Sus scrofa TKTL1 transketolase

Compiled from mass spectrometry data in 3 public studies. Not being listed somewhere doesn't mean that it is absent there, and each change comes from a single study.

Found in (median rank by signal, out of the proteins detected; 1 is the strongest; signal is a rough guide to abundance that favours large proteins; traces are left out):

- pancreas | #1200 of 6000 (1 study)
- skeletal muscle | #2000 of 3000 (1 study)
- pancreatic ductal organoids | #5400 of 8300 (1 study)

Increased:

- skeletal muscle (tibialis cranialis) of 3.5-month-old pigs | Duchenne muscular dystrophy model (DMD exon 52 deletion) vs wild type | 2× (n=3)